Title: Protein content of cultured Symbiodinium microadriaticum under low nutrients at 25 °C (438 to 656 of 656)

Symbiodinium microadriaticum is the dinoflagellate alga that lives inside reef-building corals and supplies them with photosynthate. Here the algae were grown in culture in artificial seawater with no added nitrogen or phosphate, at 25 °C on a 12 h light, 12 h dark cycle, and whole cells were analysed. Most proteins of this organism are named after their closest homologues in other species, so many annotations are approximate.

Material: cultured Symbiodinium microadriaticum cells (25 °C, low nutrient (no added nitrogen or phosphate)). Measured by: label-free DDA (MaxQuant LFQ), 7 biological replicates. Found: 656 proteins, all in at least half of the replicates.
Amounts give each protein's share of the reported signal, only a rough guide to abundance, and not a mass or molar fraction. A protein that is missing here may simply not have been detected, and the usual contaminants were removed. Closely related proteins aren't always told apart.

rank,gene name,protein,amount (%)
438,cct4,T-complex protein 1 subunit delta,0.031
439,ALATS,Alanine--tRNA ligase,0.031
440,AK812_SmicGene35428,Uncharacterized protein,0.031
441,atpF,"ATP synthase subunit b, chloroplastic",0.031
442,AK812_SmicGene36772,T-complex protein 1 subunit gamma,0.031
443,AK812_SmicGene8008,Chorismate synthase,0.031
444,Abcb6,"ATP-binding cassette sub-family B member 6, mitochondrial",0.031
445,jmjd6-b,Bifunctional arginine demethylase and lysyl-hydroxylase JMJD6-B,0.031
446,ARF1,ADP-ribosylation factor,0.031
447,AK812_SmicGene20022,"Putative sulfite oxidase, mitochondrial",0.03
448,Ubiquitin,Ubiquitin,0.03
449,METTL13,Methyltransferase-like protein 13,0.03
450,APUM3,Pumilio-like 3,0.03
451,MIP,Peptidylprolyl isomerase,0.03
452,AK812_SmicGene13302,Uncharacterized protein,0.029
453,gapN,NADP-dependent glyceraldehyde-3-phosphate dehydrogenase,0.029
454,sucB,Dihydrolipoyllysine-residue succinyltransferase component of 2-oxoglutarate dehydrogenase complex,0.029
455,AK812_SmicGene11906,Retrovirus-related Pol polyprotein from transposon TNT 1-94,0.029
456,sec31,Protein transport protein sec31,0.029
457,dld1,Poly [ADP-ribose] polymerase,0.029
458,AK812_SmicGene36421,Uncharacterized protein,0.029
459,clpB2,Chaperone protein ClpB 2,0.029
460,AK812_SmicGene12060,Uncharacterized protein,0.029
461,AK812_SmicGene19756,Putative trans-acting enoyl reductase,0.029
462,cct2,T-complex protein 1 subunit beta,0.029
463,chlI,Mg-protoporphyrin IX chelatase,0.029
464,AK812_SmicGene24952,HECT domain-containing protein,0.028
465,DET1,Broad-range acid phosphatase DET1,0.028
466,casB,Metacaspase-1B,0.028
467,VPS35A,Vacuolar protein sorting-associated protein 35A,0.028
468,smd1,Small nuclear ribonucleoprotein Sm D1,0.028
469,rsmA,rRNA adenine N(6)-methyltransferase,0.028
470,AK812_SmicGene10870,Uncharacterized protein,0.028
471,SAR1A,GTP-binding protein SAR1A,0.028
472,AK812_SmicGene33649,Uncharacterized protein,0.027
473,ugtp-1,UDP-galactose translocator 1,0.027
474,RPL7A,60S ribosomal protein L7a,0.027
475,USP,UDP-sugar pyrophosphorylase,0.027
476,ogdh,"2-oxoglutarate dehydrogenase, mitochondrial",0.027
477,AMY1.6,Alpha-amylase type B isozyme,0.026
478,QOR,"Quinone-oxidoreductase-like, chloroplastic",0.026
479,AK812_SmicGene38827,Reticulocyte-binding protein 2-like a,0.026
480,NEFM,Neurofilament medium polypeptide,0.026
481,Psma1,Proteasome endopeptidase complex,0.026
482,Icl1e,Caltractin ICL1e,0.025
483,AK812_SmicGene28801,Uncharacterized protein,0.025
484,Esyt3,Extended synaptotagmin-3,0.025
485,SIDT1,SID1 transmembrane family member 1,0.025
486,corA,Magnesium transport protein CorA,0.025
487,AK812_SmicGene4766,Uncharacterized protein,0.025
488,AK812_SmicGene32534,Histone deacetylase complex subunit SAP18,0.025
489,WAXY,"Putative granule-bound starch synthase 1, chloroplastic/amyloplastic",0.024
490,cpr-6,Cathepsin B-like cysteine proteinase 6,0.024
491,cugbp1-b,CUGBP Elav-like family member 1-B,0.024
492,GRXC6,Glutaredoxin-C6,0.024
493,Canx,Alpha-galactosidase,0.024
494,gpmA,"2,3-bisphosphoglycerate-dependent phosphoglycerate mutase",0.024
495,ARO1,Pentafunctional AROM polypeptide,0.024
496,FRQ1,Calcium-binding protein NCS-1,0.024
497,AK812_SmicGene31821,Uncharacterized protein,0.023
498,AK812_SmicGene40136,"Putative 6-phosphogluconolactonase 4, chloroplastic",0.023
499,CCOAOMT2,Caffeoyl-CoA O-methyltransferase 2,0.023
500,RAD23B,Ubiquitin receptor RAD23b,0.023
501,AK812_SmicGene21937,LINE-1 reverse transcriptase-like,0.023
502,RH14,DEAD-box ATP-dependent RNA helicase 14,0.023
503,Acsl5,Long-chain-fatty-acid--CoA ligase 5,0.023
504,GTPBP1,GTP-binding protein 1,0.022
505,PFK5,"6-phosphofructokinase 5, chloroplastic",0.022
506,prpD1,2-methylcitrate dehydratase 1,0.022
507,AK812_SmicGene16235,"Fructose-bisphosphate aldolase, cytoplasmic isozyme",0.022
508,PCM1,Calmodulin-1,0.022
509,galE,UDP-glucose 4-epimerase,0.022
510,PAP22,Purple acid phosphatase 22,0.022
511,ACSL4,Long-chain-fatty-acid--CoA ligase 4,0.022
512,rps2,40S ribosomal protein S2,0.022
513,Pa2g4,Proliferation-associated protein 2G4,0.022
514,AOX1A,"Ubiquinol oxidase 1a, mitochondrial",0.022
515,AK812_SmicGene25997,(S)-ureidoglycine aminohydrolase cupin domain-containing protein,0.022
516,AK812_SmicGene267,"Ferredoxin--NADP reductase, leaf isozyme, chloroplastic",0.022
517,AK812_SmicGene6780,Apple domain-containing protein,0.022
518,AK812_SmicGene44375,Uncharacterized protein,0.021
519,Capsl,Calcyphosin-like protein,0.021
520,AK812_SmicGene13660,"Fructose-1,6-bisphosphatase, cytosolic",0.021
521,Ald,Fructose-bisphosphate aldolase,0.021
522,AMY1.1,Alpha-amylase AMY3,0.021
523,PHB2,Prohibitin-2,0.021
524,AK812_SmicGene25368,Uncharacterized protein,0.021
525,AK812_SmicGene32855,Uncharacterized protein,0.021
526,AK812_SmicGene23090,Aminopeptidase M1-A,0.021
527,AK812_SmicGene3451,Prolyl 4-hydroxylase alpha subunit Fe(2+) 2OG dioxygenase domain-containing protein,0.02
528,crtp3,Crt-like 3,0.02
529,tsaA,Putative tRNA (Adenine(37)-N6)-methyltransferase,0.02
530,SF3A3,Splicing factor 3A subunit 3,0.02
531,AK812_SmicGene13238,Apple domain-containing protein,0.02
532,AK812_SmicGene4566,Uncharacterized protein,0.02
533,AK812_SmicGene9490,Uncharacterized protein,0.02
534,SGR1,Strictosidine-O-beta-D-glucosidase,0.02
535,DED1,ATP-dependent RNA helicase DED1,0.02
536,CYP38,"Peptidyl-prolyl cis-trans isomerase CYP38, chloroplastic",0.02
537,SLC25A17,Peroxisomal membrane protein PMP34,0.02
538,UBP6,Ubiquitin carboxyl-terminal hydrolase 6,0.019
539,GONST5,GDP-mannose transporter GONST5,0.019
540,STOML2,"Stomatin-like protein 2, mitochondrial",0.019
541,AK812_SmicGene1341,"Pentatricopeptide repeat-containing protein, chloroplastic",0.019
542,AK812_SmicGene21202,Fatty acid desaturase domain-containing protein,0.019
543,AK812_SmicGene10816,Aromatic-amino-acid aminotransferase 1,0.019
544,AK812_SmicGene17335,Uncharacterized protein,0.019
545,AK812_SmicGene2455,K Homology domain-containing protein,0.019
546,AK812_SmicGene16693,Glycerate dehydrogenase,0.019
547,acdA,Acyl-CoA dehydrogenase,0.019
548,clpC,ATP-dependent Clp protease ATP-binding subunit clpA-like,0.019
549,CAC,Voltage-dependent calcium channel type A subunit alpha-1,0.019
550,AK812_SmicGene13412,EF-hand domain-containing protein,0.018
551,Ctsb,Cathepsin B,0.018
552,AK812_SmicGene2684,Uncharacterized protein,0.018
553,Gnf1,Replication factor C subunit 1,0.018
554,POLD1,DNA polymerase delta catalytic subunit,0.018
555,RPL10,60S ribosomal protein L10,0.018
556,PSMC6,26S protease regulatory subunit 10B,0.018
557,SUB2,ATP-dependent RNA helicase SUB2,0.018
558,bglB,Thermostable beta-glucosidase B,0.018
559,AK812_SmicGene1015,YdhG-like domain-containing protein,0.018
560,PAP13,"Putative plastid-lipid-associated protein 13, chloroplastic",0.017
561,NTF2,Nuclear transport factor 2,0.017
562,AK812_SmicGene40860,Putative nucleoredoxin 1,0.017
563,AK812_SmicGene22428,Coatomer subunit alpha-2,0.017
564,AK812_SmicGene36184,"Pentatricopeptide repeat-containing protein, mitochondrial",0.017
565,TIF3C1,Eukaryotic translation initiation factor 3 subunit C,0.017
566,nasB,Nitrite reductase,0.017
567,AK812_SmicGene16245,60S acidic ribosomal protein P1,0.017
568,Rab7a,Ras-related protein Rab-7a,0.016
569,AK812_SmicGene3575,Uncharacterized protein,0.016
570,AK812_SmicGene10992,Lipoyl-binding domain-containing protein,0.016
571,metH,Methionine synthase,0.016
572,ilvD,Dihydroxy-acid dehydratase,0.016
573,PPIH,Peptidyl-prolyl cis-trans isomerase,0.016
574,MLH3,DNA mismatch repair protein Mlh3,0.016
575,ZBP14,14 kDa zinc-binding protein,0.016
576,AK812_SmicGene31718,Uncharacterized protein,0.016
577,AK812_SmicGene25729,Costars family protein,0.016
578,Cel,Bile salt-activated lipase,0.016
579,FPG1,Formamidopyrimidine-DNA glycosylase,0.016
580,AK812_SmicGene15029,LINE-1 reverse transcriptase-like,0.016
581,ATP6V1D,V-type proton ATPase subunit D,0.015
582,HFA1,"Acetyl-CoA carboxylase, mitochondrial",0.015
583,RABE1A,Ras-related protein RABE1a,0.015
584,PRPF6,Pre-mRNA-processing factor 6,0.015
585,ESD,S-formylglutathione hydrolase,0.015
586,aglB,Cyclomaltodextrinase,0.015
587,Znfx1,NFX1-type zinc finger-containing protein 1,0.015
588,AK812_SmicGene2671,Uncharacterized protein,0.015
589,dfa3,Putative diflavin flavoprotein A 3,0.014
590,AK812_SmicGene27749,Putative peroxiredoxin,0.014
591,CPK2,Calcium-dependent protein kinase 2,0.014
592,AK812_SmicGene25965,60S ribosomal protein L13a,0.014
593,PTGES2,Prostaglandin E synthase 2,0.014
594,NEIL3,Endonuclease 8-like 3,0.014
595,yki,Protein yorkie,0.014
596,AK812_SmicGene21855,Uncharacterized protein,0.014
597,AK812_SmicGene34712,Uncharacterized protein,0.014
598,AK812_SmicGene2410,Uncharacterized protein,0.014
599,AK812_SmicGene8186,Integrase catalytic domain-containing protein,0.014
600,RPLP0,60S acidic ribosomal protein P0,0.014
601,AK812_SmicGene24568,Thioredoxin domain-containing protein,0.014
602,HERC1,Putative E3 ubiquitin-protein ligase HERC1,0.014
603,ppsD,Phthiocerol synthesis polyketide synthase type I PpsD,0.013
604,grpE,Protein GrpE,0.013
605,AK812_SmicGene14469,Uncharacterized protein,0.013
606,Cpox,"Oxygen-dependent coproporphyrinogen-III oxidase, mitochondrial",0.013
607,PRPF3,U4/U6 small nuclear ribonucleoprotein Prp3,0.013
608,URA1,Peptidylprolyl isomerase,0.013
609,lsrG,Autoinducer 2-degrading protein LsrG,0.012
610,AK812_SmicGene40645,Calmodulin,0.012
611,def,Peptide deformylase,0.012
612,AK812_SmicGene31537,"Putative quercetin 2,3-dioxygenase",0.012
613,TRO,Trophinin,0.012
614,RPS19B,40S ribosomal protein S19-2,0.012
615,AK812_SmicGene29834,Uncharacterized protein,0.012
616,fan1,Fanconi-associated nuclease,0.012
617,TNKS2,Tankyrase-2,0.012
618,RHM1,Putative rhamnose biosynthetic enzyme 1,0.012
619,petJ,Cytochrome c6,0.012
620,ISPD,"2-C-methyl-D-erythritol 4-phosphate cytidylyltransferase, chloroplastic",0.011
621,glcB,Malate synthase G,0.011
622,AK812_SmicGene33896,DEAD-box ATP-dependent RNA helicase 21,0.011
623,AK812_SmicGene29945,RanBP2-type domain-containing protein,0.01
624,AK812_SmicGene7918,Putative HNH endonuclease,0.01
625,GIM3,Prefoldin subunit 4,0.01
626,ATP4A,Potassium-transporting ATPase alpha chain 1,0.01
627,AK812_SmicGene36736,Uncharacterized protein,0.0098
628,AK812_SmicGene20729,Uncharacterized protein,0.0097
629,RPL4A,60S ribosomal protein L4-1,0.0095
630,AK812_SmicGene11571,Uncharacterized protein,0.0095
631,AK812_SmicGene27576,Uncharacterized protein,0.0094
632,VPS35B,Vacuolar protein sorting-associated protein 35B,0.0089
633,AK812_SmicGene33423,Uncharacterized protein,0.0089
634,AK812_SmicGene10896,Eukaryotic translation initiation factor 3 subunit E,0.0088
635,SHOC2,Leucine-rich repeat protein SHOC-2,0.0088
636,DDX23,Putative ATP-dependent RNA helicase DDX23,0.0086
637,VAC14,Peptidylprolyl isomerase,0.0085
638,mntH,Divalent metal cation transporter MntH,0.0083
639,SF3A2,Splicing factor 3A subunit 2,0.0083
640,aspC,Aspartate aminotransferase,0.0082
641,Copb2,Coatomer subunit beta,0.0082
642,ILK,Integrin-linked protein kinase,0.0081
643,AK812_SmicGene17359,Uncharacterized protein,0.0081
644,AK812_SmicGene37278,Coatomer subunit epsilon-2,0.008
645,metC,Cystathionine beta-lyase,0.008
646,cda1,Chitin deacetylase 1,0.0077
647,abhd13,Alpha/beta hydrolase domain-containing protein 13,0.0076
648,AK812_SmicGene36492,Uncharacterized protein,0.0075
649,impdh,Inosine-5-monophosphate dehydrogenase,0.0074
650,AK812_SmicGene34383,Glutathione S-transferase class-mu 28 kDa isozyme,0.0073
651,AK812_SmicGene43455,Uncharacterized protein,0.0072
652,RPE,"Ribulose-phosphate 3-epimerase, chloroplastic",0.0072
653,ISPG,"4-hydroxy-3-methylbut-2-en-1-yl diphosphate synthase, chloroplastic",0.0068
654,Upf1,Regulator of nonsense transcripts 1,0.0064
655,AK812_SmicGene20773,Putative HIT-like protein,0.0062
656,AK812_SmicGene32936,Uncharacterized protein,0.0061